Lipid composition of uninfected mouse lung (female BALB/c), positive-mode LC-MS (rows 1–244 of 734)

Whole lungs from healthy, uninfected adult female BALB/c mice were frozen, homogenized and extracted with methanol and methyl-tert-butyl ether. The lipids were separated by reversed-phase liquid chromatography and detected by high-resolution mass spectrometry with positive electrospray. Species were annotated against a curated mouse-lung lipid reference built by combining several annotation tools. These animals were the uninfected controls in a tuberculosis infection study.

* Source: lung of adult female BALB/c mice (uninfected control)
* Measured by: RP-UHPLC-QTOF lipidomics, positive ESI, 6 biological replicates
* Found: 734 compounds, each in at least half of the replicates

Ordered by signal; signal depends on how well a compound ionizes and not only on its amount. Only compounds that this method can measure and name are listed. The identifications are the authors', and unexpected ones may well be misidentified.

* PC 16:0_16:0
* FA 18:0
* FA 16:0
* PC 16:0_18:1
* PC 18:1_16:0
* PC 18:2_16:0
* PC 16:0_18:2
* PC 16:1_16:0
* PC 16:0_16:1
* PE 16:0_20:4
* PE 18:2_18:2
* PC 16:0_20:4
* PE 22:6_16:0
* PE 16:0_22:6
* PC 22:6_16:0
* PC 16:0_22:6
* SM 18:1;O2/16:0
* PC 14:0_16:0
* PC 16:0_14:0
* PC 18:0_18:2
* FA 18:2
* PC 18:2_18:0
* TG 18:0_16:1_18:2
* TG 16:0_18:1_18:2
* TG 18:2_16:0_18:1
* TG 16:0_18:3_18:0 or TG 16:0_18:2_18:1
* TG 18:1_18:1_16:1
* TG 16:0_20:2_16:1
* TG 16:0_20:3_16:0 or TG 16:0_16:0_20:3
* TG 18:1_18:2_16:0 or TG 18:1_16:1_18:1
* TG 18:1_16:0_18:2
* PE 18:0_20:4
* FA 14:0
* PC 18:0_18:1
* SM 18:1;O2/24:1
* PC 18:0_20:4
* PE 18:0_22:6
* PC 37:6
* PE 22:6_18:0
* PE 40:6
* TG 18:1_16:0_20:2
* TG 18:1_18:0_18:2
* TG 18:1_18:1_18:1
* TG 18:1_18:2_18:0
* TG 18:2_16:0_20:1
* TG 18:1_16:0_20:3
* TG 18:1_18:1_18:2
* TG 18:2_18:0_18:2 or TG 18:1_18:0_18:3
* TG 18:2_18:2_18:0
* TG 18:1_20:3_16:0
* TG 18:2_20:2_16:0 or TG 18:1_18:2_18:1
* TG 14:0_18:1_20:1
* PS 38:2
* TG 18:1_16:1_18:0
* TG 18:1_16:0_18:1
* TG 16:0_18:1_18:1
* TG 16:0_18:0_18:2
* TG 16:0_18:2_18:0
* TG 18:1_18:1_16:0
* TG 16:0_18:1_16:1 or TG 18:2_16:0_16:0
* TG 18:1_14:0_18:1 or TG 16:0_18:2_16:0
* TG 16:0_16:1_18:1 or TG 16:0_16:0_18:2
* TG 18:2_18:0_14:0 or TG 18:1_16:1_16:0
* TG 18:1_18:1_14:0
* PC 16:0/18:0
* PC 18:0_16:0
* TG 16:1_18:1_18:2
* TG 16:0_16:1_20:3
* TG 16:0_18:3_18:1
* TG 16:0_18:2_18:2
* TG 16:0_20:3_16:1
* TG 18:2_16:1_18:1
* TG 18:1_16:2_18:1
* TG 18:2_18:1_16:1
* TG 18:2_16:0_18:2
* TG 16:0_18:1_18:3
* TG 18:2_18:2_16:0
* DG 18:0_20:4
* LPC 16:0
* TG 18:2_18:2_18:1
* TG 18:2_18:1_18:2
* PC O-32:1
* TG 18:2_18:0_18:3
* TG 18:1_18:1_18:3
* TG 18:2_18:3_18:0
* TG 18:1_18:2_18:2
* PC 20:4_18:1 or PC 18:1_20:4 or PC 16:0_22:5
* TG 18:1_14:0_18:0 or TG 16:0_16:1_18:0
* TG 16:0_18:0_16:1
* TG 16:0_16:0_18:1
* TG 18:1_18:0_14:0
* TG 16:0_18:1_16:0
* FA 22:6
* SM 18:1;O2/24:2
* PC 40:6
* TG 18:2_16:0_17:1
* PE O-16:1_20:4
* PC O-16:1_20:4
* PC 37:7
* PE 22:6_18:1
* PE 18:1_22:6
* TG 18:2_15:0_18:1
* LPC 18:0
* DG 18:1_18:2
* SM 18:1;O2/24:0
* PC 18:1_18:2
* TG 16:0_16:0_18:3
* PE O-18:2_20:4
* PE O-16:1_22:5
* PC 18:2_18:1
* SM 18:1;O2/22:0
* TG 18:1_14:0_18:2 or TG 16:0_18:3_16:0
* TG 18:1_16:2_16:0 or TG 18:2_18:1_14:0
* TG 16:1_16:0_18:2
* TG 16:0_16:1_18:2
* TG 16:1_16:1_18:1
* TG 16:1_18:1_16:1 or TG 18:2_14:0_18:1 or TG 18:2_16:0_16:1
* SM 18:1;O2/18:0
* PS 40:4
* PE 16:0_22:5
* PE 18:1_20:4
* PC O-40:8
* PC 16:0_15:0
* PC 15:0_16:0
* FA 16:1
* SM 42:4;O2
* DG 16:0_18:2
* PC 16:0_20:2
* PC 18:1_18:1
* PC 16:0_20:5
* TG 16:0_18:2_22:6
* TG 18:3_16:0_20:3
* TG 18:2_18:2_18:2
* TG 18:3_18:1_18:2
* PS 18:0_18:1
* TG 18:1_18:2_18:3
* LPC 18:2
* TG 18:2_18:3_18:1
* TG 18:3_22:3_14:0
* TG 18:1_18:1_18:4
* TG 18:1_14:0_22:5
* TG 18:1_18:4_18:1
* PC 16:0_22:4
* PE 40:9
* TG 18:2_16:1_17:0
* PE O-18:1_20:4
* TG 14:0_16:0_18:1
* PC O-32:0
* TG 16:0_16:0_16:1
* PE 40:7
* PC O-36:4
* DG 16:0_20:3
* PC 38:3
* SM 18:0;O2/16:0
* PS 18:0_22:6
* LPC 18:1
* PE O-16:1_18:1
* PE 18:1_O-16:1 or PE 18:1_P-16:0
* DG 18:0_18:2
* SM 18:1;O2/20:0
* PE O-18:2_22:6
* PC O-18:1_16:0
* TG 16:0_18:1_14:0
* TG 16:0_14:0_18:1 or TG 16:1_18:0_14:0 or TG 16:0_16:1_16:0
* TG 16:0_18:2_14:0
* TG 14:0_18:2_16:0
* TG 16:0_18:1_14:1
* TG 16:1_18:1_14:0
* TG 16:1_16:0_16:1
* PE 42:9
* PC 33:1
* TG 18:0_18:2_18:0
* TG 18:0_18:1_18:1
* TG 18:1_18:0_18:1 or TG 18:1_20:1_16:0
* TG 16:0_16:0_16:2
* TG 14:0_16:0_18:2
* LPE 20:4
* PS 18:0_18:2
* PC O-38:7
* PS 18:1_18:1
* TG 20:4_18:2_18:2
* TG 16:0_16:1_16:1 or TG 14:0_18:1_16:1
* TG 22:6_18:2_16:0
* TG 18:2_20:5_18:1
* TG 18:2_22:5_16:1
* TG 22:6_16:1_18:1
* PS 18:0_20:4
* FA 22:5
* PS 20:4_18:0
* TG 18:1_16:0_20:1 or TG 18:0_18:0_18:2
* PG 16:0_18:1
* PC 36:0
* DG 16:0_22:5
* DG 18:1_20:4
* Cer 18:2;O2/23:0
* PE 16:0_18:1
* DG 16:1_18:1
* TG 16:0_18:1_22:6
* TG 22:6_18:1_16:0
* PE O-16:1_22:4
* PS 21:2_20:4
* PS 18:2_20:1
* TG 18:1_16:0_22:5
* DG 16:0_20:4
* HexCer 18:0;O2/22:1
* LPC 20:4
* TG 18:1_20:3_18:2
* PC 18:2_18:2
* CAR 16:0
* MG 20:2
* PG 16:0_18:2
* TG 18:1_18:1_20:4
* TG 22:4_18:2_16:0
* PC O-38:6
* TG 20:3_16:0_20:3
* TG 18:2_18:1_15:0
* TG 16:0_18:2_22:4
* TG 16:0_22:5_18:1
* TG 18:1_20:4_18:1
* TG 20:4_18:0_18:2
* DG 16:0_22:6
* TG 16:1_18:1_18:3
* TG 16:0_18:1_22:5
* TG 20:4_18:1_18:1
* TG 22:5_16:0_18:1
* TG 18:2_18:1_16:2
* TG 18:3_18:1_16:1
* TG 20:4_16:0_16:1
* TG 18:3_16:0_18:2
* PE 18:0_18:2
* TG 16:1_18:1_22:4
* TG 16:1_16:1_20:3
* PC 15:0_18:2
* PI 18:0_20:4
* TG 18:0_18:1_16:0
* TG 16:0_18:0_18:1
* TG 16:0_18:1_18:0
* TG 16:0_16:0_20:1
* PS 20:3_20:4
* TG 18:2_16:1_18:2
* TG 18:2_16:0_18:3
* SM 18:1;O2/23:0
* SM 19:1;O2/22:0
* FA 18:3

Dipalmitoyl phosphatidylcholine (PC 16:0_16:0), the main surface-active lipid of pulmonary surfactant, gives the strongest signal, followed by free stearic and palmitic acids and other palmitate-containing PCs. Many triacylglycerols are also prominent. Where two names differ only in acyl order (PC 16:0_18:1 and PC 18:1_16:0, for example), they usually carry the same value because one peak was annotated twice, and response differs between lipid classes, so intensities are comparable only within a class.